Title: Disks large homolog 3 (Dlg3), Rattus norvegicus

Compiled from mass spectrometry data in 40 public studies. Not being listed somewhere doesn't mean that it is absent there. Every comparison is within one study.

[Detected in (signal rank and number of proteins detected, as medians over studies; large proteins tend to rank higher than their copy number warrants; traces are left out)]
visual cortex | no. 190 of 1900 (1 study)
medial prefrontal cortex | no. 460 of 4500 (1 study)
lateral septum | no. 510 of 3800 (1 study)
nucleus accumbens | no. 690 of 5900 (2 studies, 540 to 830)
medial amygdala | no. 680 of 4500 (1 study)
hippocampus | no. 800 of 4400 (9 studies, middle half 670 to 940)
neocortex | no. 830 of 3300 (1 study)
cerebral cortex | no. 1100 of 3900 (1 study)
frontal cortex | no. 1400 of 5800 (2 studies, 1200 to 1600)
brain | no. 1200 of 3200 (7 studies, 650 to 1600)
cortical neurons | no. 1400 of 4700 (1 study)
cerebellum molecular layer | no. 1800 of 5100 (1 study)
spinal cord | no. 2500 of 6600 (3 studies, 2100 to 4600)
cerebellar white matter | no. 2500 of 4900 (1 study)
INS-1E cells | no. 4100 of 10000 (1 study)
neurointermediate lobe of pituitary | no. 3500 of 7400 (2 studies, 3300 to 3600)
liver | no. 3200 of 5200 (2 studies, 1900 to 4400)
bone marrow mesenchymal stromal cells | no. 4000 of 7300 (1 study)
heart primordium | no. 4200 of 7200 (1 study)
kidney | no. 4600 of 7600 (2 studies, 4600 to 4700)

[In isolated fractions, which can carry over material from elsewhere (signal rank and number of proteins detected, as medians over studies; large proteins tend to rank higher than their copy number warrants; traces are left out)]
hippocampus, synaptoneurosomes | no. 410 of 3800 (1 study)
hippocampus, synaptosomes | no. 320 of 2100 (1 study)
prefrontal cortex, synaptosomes | no. 320 of 1800 (1 study)
cultured neurons, membranes | no. 580 of 2300 (1 study)
frontal cortex, synaptosomes | no. 1100 of 6700 (1 study)

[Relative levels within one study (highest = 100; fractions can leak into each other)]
brain 100, kidney 6

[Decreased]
membrane-enriched fraction of rat L6 myoblast cell line differentiated into myotubes; 3 days of differentiation vs undifferentiated myoblasts: 1.5-fold (n=3)

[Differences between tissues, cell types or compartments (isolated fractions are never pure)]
Rattus norvegicus INS-1E cells; nucleus vs total lysate: 1.5-fold higher (n=3)